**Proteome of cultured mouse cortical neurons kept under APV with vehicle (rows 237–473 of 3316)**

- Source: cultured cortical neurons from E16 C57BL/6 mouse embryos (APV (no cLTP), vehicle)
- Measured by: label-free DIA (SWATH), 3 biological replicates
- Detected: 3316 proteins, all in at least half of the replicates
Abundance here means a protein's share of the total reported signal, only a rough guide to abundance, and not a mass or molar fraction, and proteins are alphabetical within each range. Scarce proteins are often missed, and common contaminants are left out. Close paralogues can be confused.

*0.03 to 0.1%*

- Abat
- Abcb6
- Acaa1a
- Acat2
- Acp1
- Ahsa1
- Akr1a1
- Aldh1l1
- Aldh2
- Amph
- Ank2
- Anxa5
- Anxa6
- Ap2a2
- Apoe
- Arf5
- Arhgdia
- Arl6ip5
- Arpc5l
- Atp2b1
- Atp5f1c
- Atp5mg
- Atp5pf
- Atp6v1c1
- Atp6v1d
- Atp6v1h
- Banf1
- Basp1
- Bin1
- Blmh
- Bsg
- Calr
- Cap1
- Capzb
- Cct2
- Cct5
- Cct6a
- Cd81
- Cdc37
- Cdc42
- Cdh13
- Cisd1
- Ckmt1
- Clta
- Cnrip1
- Coro1a
- Cox6c
- Crk
- Cse1l
- Csnk2a1
- Csnk2b
- Ctnna2
- Cttn
- Cxadr
- Cyb5r3
- Cyc1
- Dbn1
- Dclk2
- Dctn2
- Ddah1
- Ddx39b
- Ddx5
- Dhrs1
- Dlat
- Dld
- Dnm1l
- Dnm3
- Dnpep
- Dpp6
- Dstn
- Dynll2
- Dynlrb1
- Echs1
- Ehd3
- Ephx1
- Erp29
- Etfa
- Etfb
- Fh
- Ftl1
- Fus
- Gap43
- Gars1
- Get3
- Gfap
- Glo1
- Gnaz
- Gng4
- Gpd1l
- Gstp1
- H1-5
- H2az1/H2az2
- Hadha
- Hnrnpd
- Hnrnpl
- Hnrnpm
- Hp1bp3
- Hpcal1
- Hpcal4
- Hprt1
- Hspa12a
- Hspa4l
- Hsph1
- Idh3a
- Idh3b
- Lsm4
- Macroh2a1
- Map1lc3a
- Map4
- Mapk1
- Mapre3
- Matr3
- Myl12b
- Myo5a
- Nap1l1
- Napa
- Napb
- Nars1
- Ncald
- Nckap1
- Ncl
- Ndrg2
- Ndufa13
- Ndufb6
- Ndufs1
- Ndufv2
- Ntm
- Opcml
- Otub1
- P4hb
- Pabpc1
- Pafah1b1
- Palm
- Park7
- Pcp4
- Pdha1
- Pdhb
- Pea15
- Pfkm
- Pgd
- Pgm2l1
- Phb2
- Phgdh
- Ppib
- Ppme1
- Ppp1r7
- Ppp3cb/Ppp3ca
- Ppp3r1
- Prdx3
- Prep
- Prkar2b
- Prps2
- Prxl2a
- Psma1
- Psma7
- Psmb1
- Psmc2
- Psmc5
- Psmc6
- Ptges2
- Ptges3
- Pura
- Pygb
- Pygm
- Rab11b
- Rab14
- Rab3a
- Rab6a/Rab6b
- Rab7a
- Rala
- Ran
- Rhoa
- Rpl10
- Rpl10a
- Rpl12
- Rpl13a
- Rpl18
- Rpl24
- Rpl26
- Rpl31
- Rpl35a
- Rpl36
- Rplp0
- Rps10
- Rps12
- Rps13
- Rps15a
- Rps17
- Rps19
- Rps25
- Rps3
- Rps3a
- Rps4x
- Rps6
- Rps7
- Rps8
- Rpsa
- Rtn3
- Rtn4
- Rufy3
- Sar1a/Sar1b
- Sars1
- Scg2
- Scrn1
- Sdhb
- Septin3
- Septin5
- Sfxn1
- Sh3gl2
- Skp1
- Slc25a11
- Slc25a12
- Slc25a22
- Slc3a2
- Smchd1
- Snrpe
- Sptbn2
- Srm
- St13
- Suclg1
- Syncrip
- Tcp1
- Tomm22
- Tpm3
- Tpt1
- Trap1
- Txn
- Ube2l3
- Ubqln2
- Uqcrc1
- Uqcrc2
- Uqcrfs1
- Vdac2
- Wars1
- Wdr1
- Yars1
- Ywhah